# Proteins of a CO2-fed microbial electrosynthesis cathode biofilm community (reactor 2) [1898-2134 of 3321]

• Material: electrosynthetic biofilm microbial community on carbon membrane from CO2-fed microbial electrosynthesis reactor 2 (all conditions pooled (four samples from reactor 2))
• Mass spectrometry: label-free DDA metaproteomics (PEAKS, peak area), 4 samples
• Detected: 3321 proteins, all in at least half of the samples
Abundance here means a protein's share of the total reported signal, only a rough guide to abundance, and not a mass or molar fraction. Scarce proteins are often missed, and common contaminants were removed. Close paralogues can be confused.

1898. Fructose-bisphosphate aldolase (CIMENPAC_150899) [12 ppm]
1899. putative protein (CIMENPAC_156230) [12 ppm]
1900. 3-hydroxybutyryl-CoA dehydrogenase (CIMENPAC_43447) [12 ppm]
1901. TonB-dependent receptor P3 (CIMENPAC_13736) [12 ppm]
1902. 50S ribosomal protein L21 (CIMENPAC_59897) [12 ppm]
1903. Thiol-disulfide oxidoreductase ResA (CIMENPAC_14832) [12 ppm]
1904. V-type sodium ATPase subunit B (CIMENPAC_38947) [12 ppm]
1905. hypothetical protein (CIMENPAC_133035) [12 ppm]
1906. FMN reductase (NADH) RutF (CIMENPAC_29291) [12 ppm]
1907. hypothetical protein (CIMENPAC_158137) [12 ppm]
1908. hypothetical protein (CIMENPAC_59997) [12 ppm]
1909. NADH-dependent phenylglyoxylate dehydrogenase subunit gamma (CIMENPAC_56510) [12 ppm]
1910. Nitrite reductase (CIMENPAC_75692) [12 ppm]
1911. Succinyl-CoA:acetate CoA-transferase (CIMENPAC_84183) [11 ppm]
1912. (R)-citramalate synthase (CIMENPAC_64985) [11 ppm]
1913. L-rhamnose isomerase (CIMENPAC_23541) [11 ppm]
1914. Inosose dehydratase (CIMENPAC_25970) [11 ppm]
1915. hypothetical protein (CIMENPAC_10856) [11 ppm]
1916. hypothetical protein (CIMENPAC_94180) [11 ppm]
1917. Thioredoxin reductase (CIMENPAC_151482) [11 ppm]
1918. Thioredoxin reductase (CIMENPAC_66205) [11 ppm]
1919. Orotate phosphoribosyltransferase (CIMENPAC_11891) [11 ppm]
1920. hypothetical protein (CIMENPAC_59240) [11 ppm]
1921. Poly-beta-1 6-N-acetyl-D-glucosamine N-deacetylase (CIMENPAC_60050) [11 ppm]
1922. Ketol-acid reductoisomerase (NAD(+)) (CIMENPAC_96636) [11 ppm]
1923. Acetate kinase (CIMENPAC_01348) [11 ppm]
1924. L-cystine-binding protein FliY (CIMENPAC_15871) [11 ppm]
1925. Vitamin B12 import ATP-binding protein BtuD (CIMENPAC_66451) [11 ppm]
1926. Branched-chain-amino-acid aminotransferase 2 (CIMENPAC_52796) [11 ppm]
1927. hypothetical protein (CIMENPAC_51777) [11 ppm]
1928. Aspartate--tRNA(Asp/Asn) ligase (CIMENPAC_11289) [11 ppm]
1929. 50S ribosomal protein L22 (CIMENPAC_64554) [11 ppm]
1930. Rubrerythrin-2 (CIMENPAC_56322) [11 ppm]
1931. TonB-dependent receptor P3 (CIMENPAC_55317) [11 ppm]
1932. DNA-binding protein HU (CIMENPAC_62292) [11 ppm]
1933. Chaperone protein DnaK (CIMENPAC_126646) [11 ppm]
1934. hypothetical protein (CIMENPAC_64322) [11 ppm]
1935. Translation initiation factor IF-2 (CIMENPAC_99059) [11 ppm]
1936. hypothetical protein (CIMENPAC_57736) [11 ppm]
1937. 50S ribosomal protein L10 (CIMENPAC_158575) [11 ppm]
1938. 50S ribosomal protein L10 (CIMENPAC_64531) [11 ppm]
1939. 50S ribosomal protein L7/L12 (CIMENPAC_15122) [11 ppm]
1940. Adenosylhomocysteinase (CIMENPAC_105188) [11 ppm]
1941. Adenosylhomocysteinase (CIMENPAC_12298) [11 ppm]
1942. hypothetical protein (CIMENPAC_11150) [11 ppm]
1943. hypothetical protein (CIMENPAC_120298) [11 ppm]
1944. hypothetical protein (CIMENPAC_147814) [11 ppm]
1945. Short-chain-enoyl-CoA hydratase (CIMENPAC_165369) [11 ppm]
1946. Nitric oxide reductase (CIMENPAC_149052) [11 ppm]
1947. 30S ribosomal protein S9 (CIMENPAC_11155) [11 ppm]
1948. Tol-Pal system protein TolQ (CIMENPAC_113378) [11 ppm]
1949. GTP cyclohydrolase FolE2 (CIMENPAC_56418) [11 ppm]
1950. DNA gyrase subunit A (CIMENPAC_56721) [11 ppm]
1951. Enolase (CIMENPAC_151031) [11 ppm]
1952. D-galactose-binding periplasmic protein (CIMENPAC_74300) [11 ppm]
1953. Inositol 2-dehydrogenase/D-chiro-inositol 3-dehydrogenase (CIMENPAC_124555) [11 ppm]
1954. Glyceraldehyde-3-phosphate dehydrogenase (CIMENPAC_83341) [11 ppm]
1955. Ornithine aminotransferase (CIMENPAC_66054) [11 ppm]
1956. hypothetical protein (CIMENPAC_57550) [11 ppm]
1957. Cobalt-zinc-cadmium resistance protein CzcC (CIMENPAC_54495) [11 ppm]
1958. TonB-dependent receptor P3 (CIMENPAC_07691) [11 ppm]
1959. NH(3)-dependent NAD(+) synthetase (CIMENPAC_52642) [11 ppm]
1960. hypothetical protein (CIMENPAC_66195) [11 ppm]
1961. Hydroxylamine reductase (CIMENPAC_57184) [11 ppm]
1962. Phosphate acetyltransferase (CIMENPAC_66350) [11 ppm]
1963. Beta-carbonic anhydrase 1 (CIMENPAC_64925) [11 ppm]
1964. Chaperone protein DnaK (CIMENPAC_33313) [11 ppm]
1965. Outer membrane protein PagN (CIMENPAC_110018) [11 ppm]
1966. 60 kDa chaperonin 5 (CIMENPAC_152809) [11 ppm]
1967. 30S ribosomal protein S3 (CIMENPAC_52374) [11 ppm]
1968. Glyceraldehyde-3-phosphate dehydrogenase (CIMENPAC_08462) [11 ppm]
1969. NAD-reducing hydrogenase HoxS subunit beta (CIMENPAC_18009) [11 ppm]
1970. Dihydroorotase (CIMENPAC_59132) [10 ppm]
1971. hypothetical protein (CIMENPAC_139457) [10 ppm]
1972. TonB-dependent receptor SusC (CIMENPAC_110233) [10 ppm]
1973. Nicotinate phosphoribosyltransferase pncB1 (CIMENPAC_59644) [10 ppm]
1974. 2 3-bisphosphoglycerate-independent phosphoglycerate mutase (CIMENPAC_10823) [10 ppm]
1975. putative protein (CIMENPAC_52522) [10 ppm]
1976. 50S ribosomal protein L3 (CIMENPAC_64549) [10 ppm]
1977. putative protein/MSMEI_2664 (CIMENPAC_64810) [10 ppm]
1978. 50S ribosomal protein L13 (CIMENPAC_56228) [10 ppm]
1979. Glycine cleavage system H protein (CIMENPAC_17929) [10 ppm]
1980. Hydrogenase maturation factor HypB (CIMENPAC_11750) [10 ppm]
1981. hypothetical protein (CIMENPAC_11243) [10 ppm]
1982. hypothetical protein (CIMENPAC_48593) [10 ppm]
1983. 50S ribosomal protein L6 (CIMENPAC_52365) [10 ppm]
1984. NADH-quinone oxidoreductase subunit D (CIMENPAC_172325) [10 ppm]
1985. Small acid-soluble spore protein C2 (CIMENPAC_05653) [10 ppm]
1986. Alkyl hydroperoxide reductase C (CIMENPAC_07855) [10 ppm]
1987. hypothetical protein (CIMENPAC_51780) [10 ppm]
1988. Transcription elongation factor GreA (CIMENPAC_52182) [10 ppm]
1989. DNA-directed RNA polymerase subunit beta' (CIMENPAC_52570) [10 ppm]
1990. Cyclic 2 3-diphosphoglycerate synthetase (CIMENPAC_11297) [10 ppm]
1991. hypothetical protein (CIMENPAC_18060) [10 ppm]
1992. O-acetyl-L-homoserine sulfhydrylase (CIMENPAC_90622) [10 ppm]
1993. hypothetical protein (CIMENPAC_69011) [10 ppm]
1994. Malate dehydrogenase (CIMENPAC_127570) [10 ppm]
1995. hypothetical protein (CIMENPAC_69109) [10 ppm]
1996. 3 4-dihydroxy-2-butanone 4-phosphate synthase (CIMENPAC_10670) [10 ppm]
1997. Carbamoyl dehydratase HypE (CIMENPAC_11740) [10 ppm]
1998. Superoxide dismutase (CIMENPAC_172177) [10 ppm]
1999. Polyribonucleotide nucleotidyltransferase (CIMENPAC_29673) [10 ppm]
2000. ATP-dependent protease ATPase subunit ClpY (CIMENPAC_29500) [10 ppm]
2001. DEAD-box ATP-dependent RNA helicase CshA (CIMENPAC_59545) [10 ppm]
2002. HTH-type transcriptional regulator KipR (CIMENPAC_64974) [10 ppm]
2003. hypothetical protein (CIMENPAC_65801) [10 ppm]
2004. Succinate-semialdehyde dehydrogenase (acetylating) (CIMENPAC_150756) [10 ppm]
2005. hypothetical protein (CIMENPAC_11411) [10 ppm]
2006. 30S ribosomal protein S13 (CIMENPAC_150203) [10 ppm]
2007. 30S ribosomal protein S13 (CIMENPAC_52354) [10 ppm]
2008. putative protein (CIMENPAC_122970) [10 ppm]
2009. Bacterioferritin (CIMENPAC_108068) [10 ppm]
2010. Bacterioferritin (CIMENPAC_08290) [10 ppm]
2011. hypothetical protein (CIMENPAC_163691) [10 ppm]
2012. Protein QmcA (CIMENPAC_10973) [10 ppm]
2013. hypothetical protein (CIMENPAC_11044) [10 ppm]
2014. hypothetical protein (CIMENPAC_58099) [9.9 ppm]
2015. RNA-binding protein Hfq (CIMENPAC_170637) [9.9 ppm]
2016. Outer membrane protein 40 (CIMENPAC_22686) [9.9 ppm]
2017. RNA-binding protein Hfq (CIMENPAC_82192) [9.9 ppm]
2018. NADH-quinone oxidoreductase chain 5 (CIMENPAC_172324) [9.9 ppm]
2019. 1-(5-phosphoribosyl)-5-[(5-phosphoribosylamino)methylideneamino] imidazole-4-carboxamide isomerase (CIMENPAC_58524) [9.9 ppm]
2020. Glycine betaine/carnitine/choline-binding protein OpuCC (CIMENPAC_158074) [9.9 ppm]
2021. hypothetical protein (CIMENPAC_121215) [9.8 ppm]
2022. hypothetical protein (CIMENPAC_10745) [9.8 ppm]
2023. ATP phosphoribosyltransferase (CIMENPAC_52713) [9.8 ppm]
2024. Dihydroorotase (CIMENPAC_52556) [9.8 ppm]
2025. DNA-directed RNA polymerase subunit alpha (CIMENPAC_21097) [9.8 ppm]
2026. 3-dehydroquinate synthase (CIMENPAC_11271) [9.8 ppm]
2027. Hydroxylamine reductase (CIMENPAC_30018) [9.8 ppm]
2028. Inositol 2-dehydrogenase/D-chiro-inositol 3-dehydrogenase (CIMENPAC_25972) [9.8 ppm]
2029. Catabolite control protein A (CIMENPAC_30312) [9.8 ppm]
2030. hypothetical protein (CIMENPAC_66503) [9.8 ppm]
2031. Valine--tRNA ligase (CIMENPAC_65355) [9.7 ppm]
2032. hypothetical protein (CIMENPAC_67537) [9.7 ppm]
2033. Phosphoserine aminotransferase (CIMENPAC_131527) [9.7 ppm]
2034. Diaminobutyrate--2-oxoglutarate transaminase (CIMENPAC_56426) [9.7 ppm]
2035. Polyprenol monophosphomannose synthase (CIMENPAC_52149) [9.6 ppm]
2036. Proteasome subunit beta (CIMENPAC_74795) [9.6 ppm]
2037. Fructose-bisphosphate aldolase class 1 (CIMENPAC_09330) [9.6 ppm]
2038. Rubrerythrin-1 (CIMENPAC_147769) [9.6 ppm]
2039. hypothetical protein (CIMENPAC_54377) [9.5 ppm]
2040. DNA-directed RNA polymerase subunit beta' (CIMENPAC_21357) [9.5 ppm]
2041. hypothetical protein (CIMENPAC_28667) [9.5 ppm]
2042. hypothetical protein (CIMENPAC_66256) [9.5 ppm]
2043. Leucine--tRNA ligase (CIMENPAC_29059) [9.5 ppm]
2044. hypothetical protein (CIMENPAC_64753) [9.4 ppm]
2045. Succinyl-diaminopimelate desuccinylase (CIMENPAC_65073) [9.4 ppm]
2046. hypothetical protein (CIMENPAC_51041) [9.4 ppm]
2047. Fructose-1 6-bisphosphate aldolase/phosphatase (CIMENPAC_10875) [9.4 ppm]
2048. Glutamate-1-semialdehyde 2 1-aminomutase (CIMENPAC_64267) [9.3 ppm]
2049. hypothetical protein (CIMENPAC_64979) [9.3 ppm]
2050. hypothetical protein (CIMENPAC_105340) [9.3 ppm]
2051. Vitamin B12 import ATP-binding protein BtuD (CIMENPAC_11665) [9.3 ppm]
2052. Glycine cleavage system H protein (CIMENPAC_38135) [9.3 ppm]
2053. hypothetical protein (CIMENPAC_162342) [9.2 ppm]
2054. hypothetical protein (CIMENPAC_59471) [9.2 ppm]
2055. Nicotinate phosphoribosyltransferase pncB1 (CIMENPAC_64346) [9.2 ppm]
2056. Leu/Ile/Val-binding protein (CIMENPAC_64143) [9.2 ppm]
2057. Outer membrane protein 40 (CIMENPAC_153815) [9.2 ppm]
2058. Molybdate-binding protein ModA (CIMENPAC_29575) [9.1 ppm]
2059. Serine-protein kinase RsbW (CIMENPAC_28489) [9.1 ppm]
2060. Deoxyribose-phosphate aldolase 1 (CIMENPAC_30015) [9 ppm]
2061. hypothetical protein (CIMENPAC_51954) [9 ppm]
2062. hypothetical protein (CIMENPAC_04286) [9 ppm]
2063. putative oxidoreductase YjmC (CIMENPAC_12256) [9 ppm]
2064. Glutamate mutase sigma subunit (CIMENPAC_148082) [9 ppm]
2065. Inositol 2-dehydrogenase/D-chiro-inositol 3-dehydrogenase (CIMENPAC_51040) [9 ppm]
2066. Efflux pump membrane transporter BepE (CIMENPAC_58915) [9 ppm]
2067. hypothetical protein (CIMENPAC_65208) [9 ppm]
2068. Triosephosphate isomerase (CIMENPAC_130116) [9 ppm]
2069. GMP synthase [glutamine-hydrolyzing] (CIMENPAC_64249) [8.9 ppm]
2070. Beta-lactam-inducible penicillin-binding protein (CIMENPAC_29861) [8.9 ppm]
2071. Linocin-M18 (CIMENPAC_108316) [8.9 ppm]
2072. Phosphate-specific transport system accessory protein PhoU (CIMENPAC_10931) [8.9 ppm]
2073. Molybdopterin adenylyltransferase (CIMENPAC_59054) [8.8 ppm]
2074. Ribitol-5-phosphate cytidylyltransferase (CIMENPAC_12407) [8.8 ppm]
2075. 50S ribosomal protein L6 (CIMENPAC_45108) [8.8 ppm]
2076. 50S ribosomal protein L6 (CIMENPAC_64564) [8.8 ppm]
2077. putative oxidoreductase/MSMEI_1564 (CIMENPAC_07167) [8.8 ppm]
2078. putative oxidoreductase/MSMEI_1564 (CIMENPAC_64237) [8.8 ppm]
2079. hypothetical protein (CIMENPAC_09739) [8.8 ppm]
2080. Hypoxanthine-guanine phosphoribosyltransferase (CIMENPAC_71673) [8.8 ppm]
2081. Hypoxanthine-guanine phosphoribosyltransferase (CIMENPAC_65815) [8.8 ppm]
2082. 4-hydroxy-tetrahydrodipicolinate synthase (CIMENPAC_157380) [8.8 ppm]
2083. Transcription elongation factor GreA (CIMENPAC_56330) [8.8 ppm]
2084. hypothetical protein (CIMENPAC_10691) [8.7 ppm]
2085. Na(+)/H(+) antiporter NhaA (CIMENPAC_64503) [8.7 ppm]
2086. Carbon monoxide dehydrogenase/acetyl-CoA synthase subunit alpha (CIMENPAC_10912) [8.7 ppm]
2087. TonB-dependent receptor P39 (CIMENPAC_162895) [8.7 ppm]
2088. ATP synthase subunit beta (CIMENPAC_17567) [8.7 ppm]
2089. hypothetical protein (CIMENPAC_69224) [8.7 ppm]
2090. Stress response protein NhaX (CIMENPAC_165850) [8.7 ppm]
2091. hypothetical protein (CIMENPAC_82372) [8.7 ppm]
2092. 50S ribosomal protein L3 (CIMENPAC_56262) [8.6 ppm]
2093. Glycerol-3-phosphate dehydrogenase (CIMENPAC_29075) [8.6 ppm]
2094. Hydroxymethylglutaryl-CoA synthase (CIMENPAC_11757) [8.6 ppm]
2095. Universal stress protein (CIMENPAC_66053) [8.6 ppm]
2096. hypothetical protein (CIMENPAC_57119) [8.6 ppm]
2097. hypothetical protein (CIMENPAC_08864) [8.6 ppm]
2098. Aldehyde-alcohol dehydrogenase (CIMENPAC_34839) [8.5 ppm]
2099. hypothetical protein (CIMENPAC_158015) [8.5 ppm]
2100. 2 3-dimethylmalate dehydratase large subunit (CIMENPAC_57029) [8.5 ppm]
2101. Indole-3-glycerol phosphate synthase (CIMENPAC_64780) [8.5 ppm]
2102. Succinate--CoA ligase (CIMENPAC_134120) [8.5 ppm]
2103. DNA-directed RNA polymerase subunit beta (CIMENPAC_52571) [8.5 ppm]
2104. CTP synthase (CIMENPAC_44863) [8.5 ppm]
2105. CTP synthase (CIMENPAC_11552) [8.5 ppm]
2106. Hydrogenase maturation factor HypB (CIMENPAC_65983) [8.5 ppm]
2107. hypothetical protein (CIMENPAC_56417) [8.5 ppm]
2108. putative protein YqgN (CIMENPAC_28402) [8.5 ppm]
2109. Acetyl-CoA acetyltransferase (CIMENPAC_85382) [8.4 ppm]
2110. 1 4-beta-D-glucan glucohydrolase (CIMENPAC_64394) [8.4 ppm]
2111. TonB-dependent receptor P3 (CIMENPAC_102841) [8.4 ppm]
2112. hypothetical protein (CIMENPAC_27505) [8.4 ppm]
2113. Aspartate carbamoyltransferase (CIMENPAC_99701) [8.4 ppm]
2114. hypothetical protein (CIMENPAC_57677) [8.4 ppm]
2115. Chemotaxis protein CheY (CIMENPAC_58548) [8.4 ppm]
2116. Purine nucleoside phosphorylase 1 (CIMENPAC_131899) [8.3 ppm]
2117. Purine nucleoside phosphorylase 1 (CIMENPAC_141230) [8.3 ppm]
2118. Purine nucleoside phosphorylase 1 (CIMENPAC_09598) [8.3 ppm]
2119. Purine nucleoside phosphorylase 1 (CIMENPAC_91620) [8.3 ppm]
2120. Ribose import binding protein RbsB (CIMENPAC_100116) [8.3 ppm]
2121. Nucleoside diphosphate kinase (CIMENPAC_65351) [8.3 ppm]
2122. Malate synthase A (CIMENPAC_139965) [8.3 ppm]
2123. Aspartate-semialdehyde dehydrogenase (CIMENPAC_65797) [8.3 ppm]
2124. Anthranilate synthase component 1 (CIMENPAC_59090) [8.3 ppm]
2125. hypothetical protein (CIMENPAC_66679) [8.3 ppm]
2126. hypothetical protein (CIMENPAC_165659) [8.3 ppm]
2127. hypothetical protein (CIMENPAC_65454) [8.3 ppm]
2128. Cytochrome bd ubiquinol oxidase subunit 1 (CIMENPAC_37217) [8.3 ppm]
2129. Cytochrome bd ubiquinol oxidase subunit 1 (CIMENPAC_05602) [8.3 ppm]
2130. Ribosome hibernation promotion factor (CIMENPAC_51962) [8.3 ppm]
2131. hypothetical protein (CIMENPAC_56744) [8.2 ppm]
2132. Protein translocase subunit SecY (CIMENPAC_11131) [8.2 ppm]
2133. 30S ribosomal protein S17 (CIMENPAC_56253) [8.2 ppm]
2134. Malate dehydrogenase (CIMENPAC_175408) [8.2 ppm]